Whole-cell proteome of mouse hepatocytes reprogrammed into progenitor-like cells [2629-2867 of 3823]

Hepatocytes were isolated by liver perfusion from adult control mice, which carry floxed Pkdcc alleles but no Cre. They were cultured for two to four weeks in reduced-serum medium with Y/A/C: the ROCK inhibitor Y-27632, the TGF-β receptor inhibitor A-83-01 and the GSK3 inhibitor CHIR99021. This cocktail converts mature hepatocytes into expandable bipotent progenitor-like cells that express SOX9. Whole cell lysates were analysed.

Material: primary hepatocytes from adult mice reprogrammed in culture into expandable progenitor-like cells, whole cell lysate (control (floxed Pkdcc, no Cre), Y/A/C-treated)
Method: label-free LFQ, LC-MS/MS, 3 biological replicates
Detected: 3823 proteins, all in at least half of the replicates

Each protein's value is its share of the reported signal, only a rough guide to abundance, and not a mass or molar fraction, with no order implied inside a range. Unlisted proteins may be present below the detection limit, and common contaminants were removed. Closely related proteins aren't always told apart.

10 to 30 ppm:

| symbol | accession | protein |
| --- | --- | --- |
| Acaa1b | Q8VCH0 | 3-ketoacyl-CoA thiolase B, peroxisomal |
| Acsm1 | Q91VA0 | Acyl-coenzyme A synthetase ACSM1, mitochondrial |
| Acss3 | Q14DH7 | Acyl-CoA synthetase short-chain family member 3, mitochondrial |
| Adam10 | O35598 | Disintegrin and metalloproteinase domain-containing protein 10 |
| Adamts7 | Q68SA9 | A disintegrin and metalloproteinase with thrombospondin motifs 7 |
| Adhfe1 | Q8R0N6 | Hydroxyacid-oxoacid transhydrogenase, mitochondrial |
| Afap1 | Q80YS6 | Actin filament-associated protein 1 |
| Akap8 | Q9DBR0 | A-kinase anchor protein 8 |
| Angptl4 | Q9Z1P8 | Angiopoietin-related protein 4 |
| Arhgef1 | Q61210 | Rho guanine nucleotide exchange factor 1 |
| Arl6ip1 | Q9JKW0 | ADP-ribosylation factor-like protein 6-interacting protein 1 |
| Armc1 | Q9D7A8 | Armadillo repeat-containing protein 1 |
| Arsk | Q9D2L1 | Arylsulfatase K |
| Asah2 | Q9JHE3 | Neutral ceramidase |
| Atxn2 | O70305 | Ataxin-2 |
| Babam2 | Q8K3W0 | BRISC and BRCA1-A complex member 2 |
| Bad | Q61337 | Bcl2-associated agonist of cell death |
| Bag5 | Q8CI32 | BAG family molecular chaperone regulator 5 |
| Bak1 | O08734 | Bcl-2 homologous antagonist/killer |
| Bhmt | O35490 | Betaine--homocysteine S-methyltransferase 1 |
| Bmp1 | P98063 | Bone morphogenetic protein 1 |
| Cbfb | Q08024 | Core-binding factor subunit beta |
| Ccdc90b | Q8C3X2 | Coiled-coil domain-containing protein 90B, mitochondrial |
| Cd1d1/Cd1d2 | P11609 | Antigen-presenting glycoprotein CD1d1 |
| Cdh2 | P15116 | Cadherin-2 |
| Cdkn2b | P55271 | Cyclin-dependent kinase 4 inhibitor B |
| Cert1 | Q9EQG9 | Ceramide transfer protein |
| Cfi | Q61129 | Complement factor I |
| Chmp1a | Q921W0 | Charged multivesicular body protein 1a |
| Cisd2 | Q9CQB5 | CDGSH iron-sulfur domain-containing protein 2 |
| Ckap5 | A2AGT5 | Cytoskeleton-associated protein 5 |
| Cln3 | Q61124 | Battenin |
| Cln5 | Q3UMW8 | Bis(monoacylglycero)phosphate synthase CLN5 |
| Cnot9 | Q9JKY0 | CCR4-NOT transcription complex subunit 9 |
| Coro7 | Q9D2V7 | Coronin-7 |
| Cpsf3 | Q9QXK7 | Cleavage and polyadenylation specificity factor subunit 3 |
| Crtap | Q9CYD3 | Cartilage-associated protein |
| Cwf19l1 | Q8CI33 | CWF19-like protein 1 |
| Cxcl12 | P40224 | Stromal cell-derived factor 1 |
| Cyfip2 | Q5SQX6 | Cytoplasmic FMR1-interacting protein 2 |
| Cyp1a2 | P00186 | Cytochrome P450 1A2 |
| Cyp2c29 | Q64458 | Cytochrome P450 2C29 |
| Dap | Q91XC8 | Death-associated protein 1 |
| Dars2 | Q8BIP0 | Aspartate--tRNA ligase, mitochondrial |
| Dctn6 | Q9WUB4 | Dynactin subunit 6 |
| Ddx27 | Q921N6 | Probable ATP-dependent RNA helicase DDX27 |
| Ddx39a | Q8VDW0 | ATP-dependent RNA helicase DDX39A |
| Dera | Q91YP3 | Deoxyribose-phosphate aldolase |
| Dhfr | P00375 | Dihydrofolate reductase |
| Dhrs7 | Q9CXR1 | Dehydrogenase/reductase SDR family member 7 |
| Dhx30 | Q99PU8 | ATP-dependent RNA helicase DHX30 |
| Diaph2 | O70566 | Protein diaphanous homolog 2 |
| Dnph1 | Q80VJ3 | 5-hydroxymethyl-dUMP N-hydrolase |
| Dst | Q91ZU6 | Dystonin |
| Ecsit | Q9QZH6 | Evolutionarily conserved signaling intermediate in Toll pathway, mitochondrial |
| Eefsec | Q9JHW4 | Selenocysteine-specific elongation factor |
| Eif2b1 | Q99LC8 | Translation initiation factor eIF2B subunit alpha |
| Elac2 | Q80Y81 | Zinc phosphodiesterase ELAC protein 2 |
| Emc3 | Q99KI3 | ER membrane protein complex subunit 3 |
| Emc4 | Q9CZX9 | ER membrane protein complex subunit 4 |
| Enpp4 | Q8BTJ4 | Bis(5'-adenosyl)-triphosphatase enpp4 |
| Epb41l5 | Q8BGS1 | Band 4.1-like protein 5 |
| Epha2 | Q03145 | Ephrin type-A receptor 2 |
| Epm2aip1 | Q8VEH5 | EPM2A-interacting protein 1 |
| Eri3 | Q8C460 | ERI1 exoribonuclease 3 |
| Exoc1 | Q8R3S6 | Exocyst complex component 1 |
| Exoc2 | Q9D4H1 | Exocyst complex component 2 |
| Exoc8 | Q6PGF7 | Exocyst complex component 8 |
| Exosc6 | Q8BTW3 | Exosome complex component MTR3 |
| Exosc7 | Q9D0M0 | Exosome complex exonuclease RRP42 |
| Extl2 | Q9ES89 | Exostosin-like 2 |
| Faah | O08914 | Fatty-acid amide hydrolase 1 |
| Fadd | Q61160 | FAS-associated death domain protein |
| Fam107b | Q3TGF2 | Protein FAM107B |
| Fars2 | Q99M01 | Phenylalanine--tRNA ligase, mitochondrial |
| Fip1l1 | Q9D824 | Pre-mRNA 3'-end-processing factor FIP1 |
| Fkbp9 | Q9Z247 | Peptidyl-prolyl cis-trans isomerase FKBP9 |
| Fmo1 | P50285 | Flavin-containing monooxygenase 1 |
| Fmo5 | P97872 | Flavin-containing monooxygenase 5 |
| Fuca1 | Q99LJ1 | Tissue alpha-L-fucosidase |
| Fyco1 | Q8VDC1 | FYVE and coiled-coil domain-containing protein 1 |
| Gabarapl1 | Q8R3R8 | Gamma-aminobutyric acid receptor-associated protein-like 1 |
| Gca | Q8VC88 | Grancalcin |
| Ggcx | Q9QYC7 | Vitamin K-dependent gamma-carboxylase |
| Gipc1 | Q9Z0G0 | PDZ domain-containing protein GIPC1 |
| Glipr2 | Q9CYL5 | Golgi-associated plant pathogenesis-related protein 1 |
| Glmp | Q9JHJ3 | Glycosylated lysosomal membrane protein |
| Gnaq | P21279 | Guanine nucleotide-binding protein G(q) subunit alpha |
| Gnl3 | Q8CI11 | Guanine nucleotide-binding protein-like 3 |
| Gtpbp3 | Q923K4 | 5-taurinomethyluridine-[tRNA] synthase subunit GTPB3, mitochondrial |
| Gtpbp4 | Q99ME9 | GTP-binding protein 4 |
| Hdac6 | Q9Z2V5 | Protein deacetylase HDAC6 |
| Hddc2 | Q3SXD3 | 5'-deoxynucleotidase HDDC2 |
| Herc4 | Q6PAV2 | Probable E3 ubiquitin-protein ligase HERC4 |
| Hm13 | Q9D8V0 | Signal peptide peptidase |
| Hmga2 | P52927 | High mobility group protein HMGI-C |
| Hmgcs1 | Q8JZK9 | Hydroxymethylglutaryl-CoA synthase, cytoplasmic |
| Hnrnph3 | D3Z3N4 | Heterogeneous nuclear ribonucleoprotein H3 |
| Hook2 | Q7TMK6 | Protein Hook homolog 2 |
| Hspa14 | Q99M31 | Heat shock 70 kDa protein 14 |
| Htatsf1 | Q8BGC0 | 17S U2 SnRNP complex component HTATSF1 |
| Iba57 | Q8CAK1 | Iron-sulfur cluster assembly factor IBA57, mitochondrial |
| Igf2bp2 | Q5SF07 | Insulin-like growth factor 2 mRNA-binding protein 2 |
| Inf2 | Q0GNC1 | Inverted formin-2 |
| Irgq | Q8VIM9 | Immunity-related GTPase family Q protein |
| Kcmf1 | Q80UY2 | E3 ubiquitin-protein ligase KCMF1 |
| Kdm1a | Q6ZQ88 | Lysine-specific histone demethylase 1A |
| Kif1a/Kif1b | P33173 | Kinesin-like protein KIF1A |
| Lactb | Q9EP89 | Serine beta-lactamase-like protein LACTB, mitochondrial |
| Lancl2 | Q9JJK2 | LanC-like protein 2 |
| Limd1 | Q9QXD8 | LIM domain-containing protein 1 |
| Lsg1 | Q3UM18 | Large subunit GTPase 1 homolog |
| Mboat7 | Q8CHK3 | Membrane-bound acylglycerophosphatidylinositol O-acyltransferase MBOAT7 |
| Mcee | Q9D1I5 | Methylmalonyl-CoA epimerase, mitochondrial |
| Mettl2 | Q8BMK1 | tRNA N(3)-cytidine methyltransferase METTL2 |
| Mospd2 | Q9CWP6 | Motile sperm domain-containing protein 2 |
| Mrpl17 | Q9D8P4 | Large ribosomal subunit protein bL17m |
| Mrpl23 | O35972 | Large ribosomal subunit protein uL23m |
| Mrpl28 | Q9D1B9 | Large ribosomal subunit protein bL28m |
| Mrpl53 | Q9D1H8 | Large ribosomal subunit protein mL53 |
| Mrps16 | Q9CPX7 | Small ribosomal subunit protein bS16m |
| Mrps18c | Q8R2L5 | Small ribosomal subunit protein bS18m |
| Mrps21 | P58059 | Small ribosomal subunit protein bS21m |
| Mrps25 | Q9D125 | Small ribosomal subunit protein mS25 |
| Mrps35 | Q8BJZ4 | Small ribosomal subunit protein mS35 |
| Mt1 | P02802 | Metallothionein-1 |
| Mt2 | P02798 | Metallothionein-2 |
| Mug1 | P28665 | Murinoglobulin-1 |
| Mvk | Q9R008 | Mevalonate kinase |
| Mycbp | Q9EQS3 | c-Myc-binding protein |
| Naprt | Q8CC86 | Nicotinate phosphoribosyltransferase |
| Nat2 | P50295 | Arylamine N-acetyltransferase 2 |
| Nck1 | Q99M51 | SH2/SH3 adapter protein Nck1 |
| Ndrg1 | Q62433 | Protein NDRG1 |
| Ndufa7 | Q9Z1P6 | NADH dehydrogenase [ubiquinone] 1 alpha subcomplex subunit 7 |
| Ndufaf1 | Q9CWX2 | Complex I intermediate-associated protein 30, mitochondrial |
| Ndufaf2 | Q59J78 | NADH dehydrogenase [ubiquinone] 1 alpha subcomplex assembly factor 2 |
| Ndufb8 | Q9D6J5 | NADH dehydrogenase [ubiquinone] 1 beta subcomplex subunit 8, mitochondrial |
| Ndufs4 | Q9CXZ1 | NADH dehydrogenase [ubiquinone] iron-sulfur protein 4, mitochondrial |
| Ndufs6 | P52503 | NADH dehydrogenase [ubiquinone] iron-sulfur protein 6, mitochondrial |
| Nmi | O35309 | N-myc-interactor |
| Npm3 | Q9CPP0 | Nucleoplasmin-3 |
| Nrbp1 | Q99J45 | Nuclear receptor-binding protein |
| Nubpl | Q9CWD8 | Iron-sulfur cluster transfer protein NUBPL |
| Nudt14 | Q9D142 | Uridine diphosphate glucose pyrophosphatase NUDT14 |
| Nup43 | P59235 | Nucleoporin Nup43 |
| Nup50 | Q9JIH2 | Nuclear pore complex protein Nup50 |
| Nup62 | Q63850 | Nuclear pore glycoprotein p62 |
| Nup88 | Q8CEC0 | Nuclear pore complex protein Nup88 |
| Osbp | Q3B7Z2 | Oxysterol-binding protein 1 |
| Oxa1l | Q8BGA9 | Mitochondrial inner membrane protein OXA1L |
| P4ha1 | Q60715 | Prolyl 4-hydroxylase subunit alpha-1 |
| Pafah2 | Q8VDG7 | Platelet-activating factor acetylhydrolase 2, cytoplasmic |
| Pakap | O54931 | PALM2-AKAP2 fusion protein |
| Pcyt2 | Q922E4 | Ethanolamine-phosphate cytidylyltransferase |
| Peak1 | Q69Z38 | Inactive tyrosine-protein kinase PEAK1 |
| Pi4k2a | Q2TBE6 | Phosphatidylinositol 4-kinase type 2-alpha |
| Pigs | Q6PD26 | GPI-anchor transamidase component PIGS |
| Pkn2 | Q8BWW9 | Serine/threonine-protein kinase N2 |
| Pnpla6 | Q3TRM4 | Patatin-like phospholipase domain-containing protein 6 |
| Poglut2 | Q9JHP7 | Protein O-glucosyltransferase 2 |
| Poglut3 | G5E897 | Protein O-glucosyltransferase 3 |
| Polr1c | P52432 | DNA-directed RNA polymerases I and III subunit RPAC1 |
| Polr2l | P62876 | DNA-directed RNA polymerases I, II, and III subunit RPABC5 |
| Ppih | Q9D868 | Peptidyl-prolyl cis-trans isomerase H |
| Ppip5k2 | Q6ZQB6 | Inositol hexakisphosphate and diphosphoinositol-pentakisphosphate kinase 2 |
| Ppm1b | P36993 | Protein phosphatase 1B |
| Ppp1r21 | Q3TDD9 | Protein phosphatase 1 regulatory subunit 21 |
| Ppp2r1b | Q7TNP2 | Serine/threonine-protein phosphatase 2A 65 kDa regulatory subunit A beta isoform |
| Ppp4r3a | Q6P2K6 | Serine/threonine-protein phosphatase 4 regulatory subunit 3A |
| Preb | Q9WUQ2 | Guanine nucleotide-exchange factor SEC12 |
| Prkar2a | P12367 | cAMP-dependent protein kinase type II-alpha regulatory subunit |
| Prkg1 | P0C605 | cGMP-dependent protein kinase 1 |
| Ptk2 | P34152 | Focal adhesion kinase 1 |
| Pwp1 | Q99LL5 | Periodic tryptophan protein 1 homolog |
| Rab11fip5 | Q8R361 | Rab11 family-interacting protein 5 |
| Rab21 | P35282 | Ras-related protein Rab-21 |
| Rab32 | Q9CZE3 | Ras-related protein Rab-32 |
| Rad50 | P70388 | DNA repair protein RAD50 |
| Rbm26 | Q6NZN0 | RNA-binding protein 26 |
| Rbm5 | Q91YE7 | RNA-binding protein 5 |
| Rheb | Q921J2 | GTP-binding protein Rheb |
| Ric8a | Q3TIR3 | Chaperone Ric-8A |
| Ripk1 | Q60855 | Receptor-interacting serine/threonine-protein kinase 1 |
| Rnmt | Q9D0L8 | mRNA cap guanine-N(7) methyltransferase |
| Rpa1 | Q8VEE4 | Replication protein A 70 kDa DNA-binding subunit |
| Rpp30 | O88796 | Ribonuclease P protein subunit p30 |
| Rprd1b | Q9CSU0 | Regulation of nuclear pre-mRNA domain-containing protein 1B |
| Scamp2 | Q9ERN0 | Secretory carrier-associated membrane protein 2 |
| Scyl1 | Q9EQC5 | N-terminal kinase-like protein |
| Sec62 | Q8BU14 | Translocation protein SEC62 |
| Sel1l | Q9Z2G6 | Protein sel-1 homolog 1 |
| Septin6 | Q9R1T4 | Septin-6 |
| Setd3 | Q91WC0 | Actin-histidine N-methyltransferase |
| Sf3b4 | Q8QZY9 | Splicing factor 3B subunit 4 |
| Slc12a9 | Q99MR3 | Solute carrier family 12 member 9 |
| Slc25a15 | Q9WVD5 | Mitochondrial ornithine transporter 1 |
| Slc25a23 | Q6GQS1 | Mitochondrial adenyl nucleotide antiporter SLC25A23 |
| Slc4a4 | O88343 | Electrogenic sodium bicarbonate cotransporter 1 |
| Smap1 | Q91VZ6 | Stromal membrane-associated protein 1 |
| Smarce1 | O54941 | SWI/SNF-related matrix-associated actin-dependent regulator of chromatin subfamily E member 1 |
| Snx7 | Q9CY18 | Sorting nexin-7 |
| Specc1l | Q2KN98 | Cytospin-A |
| Srp14 | P16254 | Signal recognition particle 14 kDa protein |
| Srxn1 | Q9D975 | Sulfiredoxin-1 |
| Ssh3 | Q8K330 | Protein phosphatase Slingshot homolog 3 |
| St3gal4 | Q91Y74 | CMP-N-acetylneuraminate-beta-galactosamide-alpha-2,3-sialyltransferase 4 |
| Stra6l | Q9DBN1 | Stimulated by retinoic acid gene 6 protein-like |
| Strn4 | P58404 | Striatin-4 |
| Stx4 | P70452 | Syntaxin-4 |
| Sumf2 | Q8BPG6 | Inactive C-alpha-formylglycine-generating enzyme 2 |
| Sun1 | Q9D666 | SUN domain-containing protein 1 |
| Tars2 | Q3UQ84 | Threonine--tRNA ligase, mitochondrial |
| Tbrg4 | Q91YM4 | FAST kinase domain-containing protein 4 |
| Tgfb2 | P27090 | Transforming growth factor beta-2 proprotein |
| Timm10b | Q9WV96 | Mitochondrial import inner membrane translocase subunit Tim10 B |
| Tmco1 | Q921L3 | Calcium load-activated calcium channel |
| Tmem87a | Q8BXN9 | Transmembrane protein 87A |
| Tomm5 | B1AXP6 | Mitochondrial import receptor subunit TOM5 homolog |
| Tradd | Q3U0V2 | Tumor necrosis factor receptor type 1-associated DEATH domain protein |
| Trim32 | Q8CH72 | E3 ubiquitin-protein ligase TRIM32 |
| Tsku | Q8CBR6 | Tsukushi |
| Ttc1 | Q91Z38 | Tetratricopeptide repeat protein 1 |
| Ube2g2 | P60605 | Ubiquitin-conjugating enzyme E2 G2 |
| Ube4a | E9Q735 | Ubiquitin conjugation factor E4 A |
| Usp24 | B1AY13 | Ubiquitin carboxyl-terminal hydrolase 24 |
| Usp47 | Q8BY87 | Ubiquitin carboxyl-terminal hydrolase 47 |
| Vill | Q91YD6 | Villin-like protein |
| Vps25 | Q9CQ80 | Vacuolar protein-sorting-associated protein 25 |
| Vps4a | Q8VEJ9 | Vacuolar protein sorting-associated protein 4A |
| Vps53 | Q8CCB4 | Vacuolar protein sorting-associated protein 53 homolog |
| Wasl | Q91YD9 | Actin nucleation-promoting factor WASL |
| Wdr6 | Q99ME2 | tRNA (34-2'-O)-methyltransferase regulator WDR6 |
| Zc3h15 | Q3TIV5 | Zinc finger CCCH domain-containing protein 15 |
| Zc3hc1 | Q80YV2 | Zinc finger C3HC-type protein 1 |
| Zfpl1 | Q9DB43 | Zinc finger protein-like 1 |
| Zfr | O88532 | Zinc finger RNA-binding protein |
| Znrd2 | P56873 | Protein ZNRD2 |
| Zpr1 | Q62384 | Zinc finger protein ZPR1 |